Proteins in hypothermic machine perfusion solution from human brain-dead donor kidneys (1 to 200 of 602)

Kidneys from brain-dead donors are often stored before transplantation on cold, non-oxygenated machine perfusion, where a preservation solution is pumped through the renal vasculature. Proteins released from the graft and residual donor blood collect in this perfusate. Samples were taken shortly after perfusion began and again before it ended, from grafts that later had either good or suboptimal function one year after transplantation, and all are pooled here. Abundant proteins were partly removed by repeated ethanol precipitation, and the albumin band was cut from a gel before digestion.

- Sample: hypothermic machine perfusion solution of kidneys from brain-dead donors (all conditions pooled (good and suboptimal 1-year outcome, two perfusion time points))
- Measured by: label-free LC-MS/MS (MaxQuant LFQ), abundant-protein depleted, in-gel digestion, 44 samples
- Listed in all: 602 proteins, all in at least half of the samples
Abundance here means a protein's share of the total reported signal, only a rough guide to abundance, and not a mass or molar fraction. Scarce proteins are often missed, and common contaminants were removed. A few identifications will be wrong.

| gene | accession | protein | abundance (%) | detected in |
| --- | --- | --- | --- | --- |
| ALB | P02768 | Albumin | 15 | 44/44 |
| SERPINA1 | P01009 | Alpha-1-antitrypsin | 12 | 44/44 |
| IGHG1 | P01857 | Immunoglobulin heavy constant gamma 1 | 11 | 44/44 |
| HBB | P68871 | Hemoglobin subunit beta | 7.5 | 44/44 |
| TF | P02787 | Serotransferrin | 6.9 | 44/44 |
| HP | P00738 | Haptoglobin | 4.6 | 44/44 |
| C3 | P01024 | Complement C3 | 4.5 | 44/44 |
| IGKC | P01834 | Immunoglobulin kappa constant | 3.7 | 44/44 |
| APOA1 | P02647 | Apolipoprotein A-I | 2.3 | 44/44 |
| FGG | P02679 | Fibrinogen gamma chain | 2.2 | 44/44 |
| SERPINA3 | P01011 | Alpha-1-antichymotrypsin | 2.2 | 44/44 |
| A2M | P01023 | Alpha-2-macroglobulin | 1.9 | 44/44 |
| FGB | P02675 | Fibrinogen beta chain | 1.8 | 44/44 |
| HBA1 | P69905 | Hemoglobin subunit alpha | 1.8 | 44/44 |
| IGLC3/IGLC2 | P0DOY3 | Immunoglobulin lambda constant 3 | 1.7 | 44/44 |
| FGA | P02671 | Fibrinogen alpha chain | 1.4 | 44/44 |
| CFB | P00751 | Complement factor B | 1.3 | 44/44 |
| IGHG2 | P01859 | Immunoglobulin heavy constant gamma 2 | 0.92 | 44/44 |
| SERPINC1 | P01008 | Antithrombin-III | 0.74 | 44/44 |
| F2 | P00734 | Prothrombin | 0.53 | 44/44 |
| GC | P02774 | Vitamin D-binding protein | 0.53 | 44/44 |
| ITIH2 | P19823 | Inter-alpha-trypsin inhibitor heavy chain H2 | 0.47 | 44/44 |
| CFH | P08603 | Complement factor H | 0.46 | 44/44 |
| ACTG1/ACTB | P63261 | Actin, cytoplasmic 2 | 0.42 | 44/44 |
| IGHA1 | P01876 | Immunoglobulin heavy constant alpha 1 | 0.42 | 44/44 |
| CRP | P02741 | C-reactive protein | 0.41 | 44/44 |
| C9 | P02748 | Complement component C9 | 0.37 | 44/44 |
| SERPING1 | P05155 | Plasma protease C1 inhibitor | 0.37 | 44/44 |
| ADH1B | P00325 | All-trans-retinol dehydrogenase [NAD(+)] ADH1B | 0.35 | 44/44 |
| APOB | P04114 | Apolipoprotein B-100 | 0.32 | 44/44 |
| C7 | P10643 | Complement component C7 | 0.32 | 44/44 |
| APOA4 | P06727 | Apolipoprotein A-IV | 0.31 | 44/44 |
| IGHM | P01871 | Immunoglobulin heavy constant mu | 0.31 | 44/44 |
| GSN | P06396 | Gelsolin | 0.29 | 44/44 |
| PLG | P00747 | Plasminogen | 0.29 | 44/44 |
| APCS | P02743 | Serum amyloid P-component | 0.29 | 44/44 |
| TTR | P02766 | Transthyretin | 0.27 | 44/44 |
| APOH | P02749 | Beta-2-glycoprotein 1 | 0.27 | 44/44 |
| ITIH1 | P19827 | Inter-alpha-trypsin inhibitor heavy chain H1 | 0.23 | 44/44 |
| LRG1 | P02750 | Leucine-rich alpha-2-glycoprotein | 0.22 | 44/44 |
| CLU | P10909 | Clusterin | 0.21 | 44/44 |
| SERPINF1 | P36955 | Pigment epithelium-derived factor | 0.2 | 44/44 |
| GAPDH | P04406 | Glyceraldehyde-3-phosphate dehydrogenase | 0.19 | 44/44 |
| SAA2 | P0DJI9 | Serum amyloid A-2 protein | 0.18 | 44/44 |
| KNG1 | P01042 | Kininogen-1 | 0.18 | 44/44 |
| C5 | P01031 | Complement C5 | 0.18 | 44/44 |
| TAGLN | Q01995 | Transgelin | 0.16 | 44/44 |
| IGLL5/IGLC1 | B9A064 | Immunoglobulin lambda-like polypeptide 5 | 0.14 | 44/44 |
| HPX | P02790 | Hemopexin | 0.13 | 44/44 |
| CFI | P05156 | Complement factor I | 0.13 | 44/44 |
| C6 | P13671 | Complement component C6 | 0.13 | 44/44 |
| IGKV3-20 | P01619 | Immunoglobulin kappa variable 3-20 | 0.12 | 44/44 |
| FABP4 | P15090 | Fatty acid-binding protein, adipocyte | 0.12 | 44/44 |
| AGT | P01019 | Angiotensinogen | 0.12 | 44/44 |
| SAA1 | P0DJI8 | Serum amyloid A-1 protein | 0.12 | 44/44 |
| VTN | P04004 | Vitronectin | 0.12 | 44/44 |
| IGHG3 | P01860 | Immunoglobulin heavy constant gamma 3 | 0.11 | 44/44 |
| FASN | P49327 | Fatty acid synthase | 0.11 | 43/44 |
| IGKV2-30 | P06310 | Immunoglobulin kappa variable 2-30 | 0.11 | 44/44 |
| IGHG4 | P01861 | Immunoglobulin heavy constant gamma 4 | 0.11 | 44/44 |
| ANXA5 | P08758 | Annexin A5 | 0.11 | 44/44 |
| IGHV3OR16-9 | A0A0B4J2B5 | Immunoglobulin heavy variable 3/OR16-9 (non-functional) | 0.11 | 43/44 |
| A0A0J9YY99 | A0A0J9YY99 | Ig-like domain-containing protein | 0.1 | 44/44 |
| AHSG | P02765 | Alpha-2-HS-glycoprotein | 0.1 | 44/44 |
| IGKV4-1 | P06312 | Immunoglobulin kappa variable 4-1 | 0.1 | 44/44 |
| APOE | P02649 | Apolipoprotein E | 0.099 | 44/44 |
| CFL1 | P23528 | Cofilin-1 | 0.098 | 44/44 |
| AMBP | P02760 | Protein AMBP | 0.098 | 44/44 |
| IGHV3-7 | P01780 | Immunoglobulin heavy variable 3-7 | 0.094 | 44/44 |
| FLNA | P21333 | Filamin-A | 0.084 | 44/44 |
| THBS1 | P07996 | Thrombospondin-1 | 0.08 | 44/44 |
| S100A9 | P06702 | Protein S100-A9 | 0.078 | 44/44 |
| SERPINF2 | P08697 | Alpha-2-antiplasmin | 0.075 | 44/44 |
| VIM | P08670 | Vimentin | 0.073 | 44/44 |
| GPD1 | P21695 | Glycerol-3-phosphate dehydrogenase [NAD(+)], cytoplasmic | 0.07 | 44/44 |
| F12 | P00748 | Coagulation factor XII | 0.07 | 44/44 |
| ORM1 | P02763 | Alpha-1-acid glycoprotein 1 | 0.068 | 44/44 |
| LDHA | P00338 | L-lactate dehydrogenase A chain | 0.065 | 44/44 |
| SERPIND1 | P05546 | Heparin cofactor 2 | 0.063 | 44/44 |
| LDHB | P07195 | L-lactate dehydrogenase B chain | 0.06 | 44/44 |
| ANXA1 | P04083 | Annexin A1 | 0.059 | 44/44 |
| S100A8 | P05109 | Protein S100-A8 | 0.059 | 44/44 |
| SERPINA4 | P29622 | Kallistatin | 0.059 | 44/44 |
| EEF1A1/EEF1A1P5 | P68104 | Elongation factor 1-alpha 1 | 0.058 | 44/44 |
| IGKV3-11/IGKV3D-11 | P04433 | Immunoglobulin kappa variable 3-11 | 0.058 | 44/44 |
| MYH9 | P35579 | Myosin-9 | 0.058 | 44/44 |
| PON1 | P27169 | Serum paraoxonase/arylesterase 1 | 0.057 | 44/44 |
| HBD | P02042 | Hemoglobin subunit delta | 0.056 | 44/44 |
| HSP90AA1 | P07900 | Heat shock protein HSP 90-alpha | 0.056 | 44/44 |
| PRDX2 | P32119 | Peroxiredoxin-2 | 0.055 | 44/44 |
| C8G | P07360 | Complement component C8 gamma chain | 0.053 | 44/44 |
| AOC1 | P19801 | Diamine oxidase [copper-containing] | 0.053 | 43/44 |
| MDH1 | P40925 | Malate dehydrogenase, cytoplasmic | 0.052 | 44/44 |
| FN1 | P02751 | Fibronectin | 0.051 | 44/44 |
| TKT | P29401 | Transketolase | 0.051 | 44/44 |
| SAA4 | P35542 | Serum amyloid A-4 protein | 0.048 | 44/44 |
| TPM4 | P67936 | Tropomyosin alpha-4 chain | 0.046 | 44/44 |
| ITIH3 | Q06033 | Inter-alpha-trypsin inhibitor heavy chain H3 | 0.042 | 44/44 |
| IGLV3-9 | A0A075B6K5 | Immunoglobulin lambda variable 3-9 | 0.042 | 44/44 |
| CFHR1 | Q03591 | Complement factor H-related protein 1 | 0.042 | 44/44 |
| SLC4A1 | P02730 | Band 3 anion transport protein | 0.04 | 44/44 |
| PRDX6 | P30041 | Peroxiredoxin-6 | 0.04 | 44/44 |
| TLN1 | Q9Y490 | Talin-1 | 0.04 | 44/44 |
| HSPA8 | P11142 | Heat shock cognate 71 kDa protein | 0.04 | 44/44 |
| MSN | P26038 | Moesin | 0.039 | 44/44 |
| SERPINA6 | P08185 | Corticosteroid-binding globulin | 0.036 | 44/44 |
| A1BG | P04217 | Alpha-1B-glycoprotein | 0.035 | 44/44 |
| HABP2 | Q14520 | Factor VII-activating protease | 0.035 | 44/44 |
| IGLV3-10 | A0A075B6K4 | Immunoglobulin lambda variable 3-10 | 0.035 | 44/44 |
| TAGLN2 | P37802 | Transgelin-2 | 0.034 | 44/44 |
| FHL1 | Q13642 | Four and a half LIM domains protein 1 | 0.033 | 44/44 |
| GDI2 | P50395 | Rab GDP dissociation inhibitor beta | 0.033 | 44/44 |
| IGFALS | P35858 | Insulin-like growth factor-binding protein complex acid labile subunit | 0.031 | 44/44 |
| SERPINA7 | P05543 | Thyroxine-binding globulin | 0.03 | 44/44 |
| ASS1 | P00966 | Argininosuccinate synthase | 0.029 | 44/44 |
| LUM | P51884 | Lumican | 0.029 | 44/44 |
| FTL | P02792 | Ferritin light chain | 0.028 | 44/44 |
| WDR1 | O75083 | WD repeat-containing protein 1 | 0.028 | 44/44 |
| AKR1B1 | P15121 | Aldo-keto reductase family 1 member B1 | 0.028 | 43/44 |
| IGKV1-5 | P01602 | Immunoglobulin kappa variable 1-5 | 0.027 | 44/44 |
| NME2/NME2P1 | P22392 | Nucleoside diphosphate kinase B | 0.027 | 44/44 |
| IGHV5-10-1 | A0A0J9YXX1 | Immunoglobulin heavy variable 5-10-1 | 0.026 | 28/44 |
| AKR1C1 | Q04828 | Aldo-keto reductase family 1 member C1 | 0.024 | 44/44 |
| IGHV3-15 | A0A0B4J1V0 | Immunoglobulin heavy variable 3-15 | 0.024 | 43/44 |
| BLVRB | P30043 | Flavin reductase (NADPH) | 0.024 | 44/44 |
| IGKV2-40/IGKV2D-40 | A0A087WW87 | Immunoglobulin kappa variable 2-40 | 0.024 | 42/44 |
| ACTN4 | O43707 | Alpha-actinin-4 | 0.024 | 44/44 |
| IGHV1-3 | A0A0C4DH29 | Immunoglobulin heavy variable 1-3 | 0.024 | 35/44 |
| IGLV3-19 | P01714 | Immunoglobulin lambda variable 3-19 | 0.023 | 44/44 |
| YWHAG | P61981 | 14-3-3 protein gamma | 0.023 | 44/44 |
| C4BPA | P04003 | C4b-binding protein alpha chain | 0.023 | 44/44 |
| IGHV1-18 | A0A0C4DH31 | Immunoglobulin heavy variable 1-18 | 0.023 | 42/44 |
| HRG | P04196 | Histidine-rich glycoprotein | 0.023 | 44/44 |
| PLIN4 | Q96Q06 | Perilipin-4 | 0.023 | 43/44 |
| HSPA1B/HSPA1A | P0DMV9 | Heat shock 70 kDa protein 1B | 0.022 | 44/44 |
| ALDOA | P04075 | Fructose-bisphosphate aldolase A | 0.022 | 44/44 |
| F10 | P00742 | Coagulation factor X | 0.021 | 44/44 |
| F13A1 | P00488 | Coagulation factor XIII A chain | 0.021 | 44/44 |
| C1R | P00736 | Complement C1r subcomponent | 0.021 | 44/44 |
| CPB2 | Q96IY4 | Carboxypeptidase B2 | 0.021 | 44/44 |
| JCHAIN | P01591 | Immunoglobulin J chain | 0.021 | 44/44 |
| DSTN | P60981 | Destrin | 0.02 | 43/44 |
| ENO1 | P06733 | Alpha-enolase | 0.02 | 44/44 |
| SFRP1 | Q8N474 | Secreted frizzled-related protein 1 | 0.02 | 43/44 |
| LGALS1 | P09382 | Galectin-1 | 0.02 | 44/44 |
| CLEC3B | P05452 | Tetranectin | 0.019 | 44/44 |
| EEF2 | P13639 | Elongation factor 2 | 0.019 | 44/44 |
| UBA1 | P22314 | Ubiquitin-like modifier-activating enzyme 1 | 0.019 | 44/44 |
| PROS1 | P07225 | Vitamin K-dependent protein S | 0.019 | 43/44 |
| IGHV5-51 | A0A0C4DH38 | Immunoglobulin heavy variable 5-51 | 0.018 | 44/44 |
| ANXA2/ANXA2P2 | P07355 | Annexin A2 | 0.018 | 44/44 |
| VCL | P18206 | Vinculin | 0.018 | 43/44 |
| LTF | P02788 | Lactotransferrin | 0.018 | 44/44 |
| HSP90AB1 | P08238 | Heat shock protein HSP 90-beta | 0.018 | 43/44 |
| IGLV1-51 | P01701 | Immunoglobulin lambda variable 1-51 | 0.018 | 44/44 |
| ADH5 | P11766 | Alcohol dehydrogenase class-3 | 0.018 | 42/44 |
| HSPB1 | P04792 | Heat shock protein beta-1 | 0.018 | 44/44 |
| PARK7 | Q99497 | Parkinson disease protein 7 | 0.018 | 44/44 |
| IGKV1-8/IGKV1-9 | A0A0C4DH67 | Immunoglobulin kappa variable 1-8 | 0.017 | 44/44 |
| IGHV6-1 | A0A0B4J1U7 | Immunoglobulin heavy variable 6-1 | 0.017 | 42/44 |
| CD14 | P08571 | Monocyte differentiation antigen CD14 | 0.017 | 43/44 |
| C2 | P06681 | Complement C2 | 0.017 | 43/44 |
| AK1 | P00568 | Adenylate kinase isoenzyme 1 | 0.016 | 44/44 |
| CD5L | O43866 | CD5 antigen-like | 0.015 | 43/44 |
| IGKV1-33/IGKV1D-33 | P01594 | Immunoglobulin kappa variable 1-33 | 0.015 | 40/44 |
| CLIC1 | O00299 | Chloride intracellular channel protein 1 | 0.015 | 44/44 |
| PGD | P52209 | 6-phosphogluconate dehydrogenase, decarboxylating | 0.015 | 44/44 |
| IGKV2-24/IGKV2D-24 | A0A0C4DH68 | Immunoglobulin kappa variable 2-24 | 0.015 | 43/44 |
| SERPINB1 | P30740 | Leukocyte elastase inhibitor | 0.015 | 44/44 |
| SPON1 | Q9HCB6 | Spondin-1 | 0.015 | 43/44 |
| C1S | P09871 | Complement C1s subcomponent | 0.014 | 44/44 |
| CAVIN1 | Q6NZI2 | Caveolae-associated protein 1 | 0.014 | 44/44 |
| SERPINB6 | P35237 | Serpin B6 | 0.014 | 43/44 |
| KLKB1 | P03952 | Plasma kallikrein | 0.014 | 44/44 |
| LAP3 | P28838 | Cytosol aminopeptidase | 0.014 | 43/44 |
| APOL1 | O14791 | Apolipoprotein L1 | 0.014 | 44/44 |
| PRDX1 | Q06830 | Peroxiredoxin-1 | 0.014 | 44/44 |
| IGLV2-11 | P01706 | Immunoglobulin lambda variable 2-11 | 0.013 | 36/44 |
| FTH1 | P02794 | Ferritin heavy chain | 0.013 | 44/44 |
| ACO1 | P21399 | Cytoplasmic aconitate hydratase | 0.013 | 42/44 |
| IGLV3-25 | P01717 | Immunoglobulin lambda variable 3-25 | 0.012 | 44/44 |
| VCP | P55072 | Transitional endoplasmic reticulum ATPase | 0.012 | 44/44 |
| PGLYRP2 | Q96PD5 | N-acetylmuramoyl-L-alanine amidase | 0.012 | 44/44 |
| FBLN1 | P23142 | Fibulin-1 | 0.012 | 44/44 |
| TUBB | P07437 | Tubulin beta chain | 0.012 | 44/44 |
| SPTA1 | P02549 | Spectrin alpha chain, erythrocytic 1 | 0.012 | 44/44 |
| LBP | P18428 | Lipopolysaccharide-binding protein | 0.011 | 43/44 |
| SERPINA5 | P05154 | Plasma serine protease inhibitor | 0.011 | 44/44 |
| C8B | P07358 | Complement component C8 beta chain | 0.011 | 44/44 |
| PIGR | P01833 | Polymeric immunoglobulin receptor | 0.011 | 44/44 |
| UGP2 | Q16851 | UTP--glucose-1-phosphate uridylyltransferase | 0.011 | 44/44 |
| HPR | P00739 | Haptoglobin-related protein | 0.011 | 44/44 |
| AFM | P43652 | Afamin | 0.01 | 44/44 |
| PKM | P14618 | Pyruvate kinase PKM | 0.01 | 44/44 |
| TALDO1 | P37837 | Transaldolase | 0.01 | 44/44 |
| IGKV1-17 | P01599 | Immunoglobulin kappa variable 1-17 | 0.01 | 42/44 |
| IGHV2-70D | A0A0C4DH43 | Immunoglobulin heavy variable 2-70D | 0.01 | 35/44 |
| F13B | P05160 | Coagulation factor XIII B chain | 0.0098 | 43/44 |
| ALDH1A1 | P00352 | Aldehyde dehydrogenase 1A1 | 0.0098 | 44/44 |
| IGHV3-9 | P01782 | Immunoglobulin heavy variable 3-9 | 0.0098 | 36/44 |

Plasma proteins from blood left in the kidney's vessels dominate, including immunoglobulins, fibrinogen chains, haemoglobin and many complement components (C3, factor B, factor H, factor I, C5, C6, C7, C9). Proteins that likely come from the kidney itself, such as alcohol dehydrogenase ADH1B, GAPDH, transgelin and aldehyde dehydrogenase 1A1, also appear. Albumin is still the top entry despite depletion, and the depletion steps distort relative abundances compared with untreated perfusate. Values are each protein's share of the total measured signal, not absolute amounts. The 44 samples come from fewer kidneys, most of which were sampled at both time points.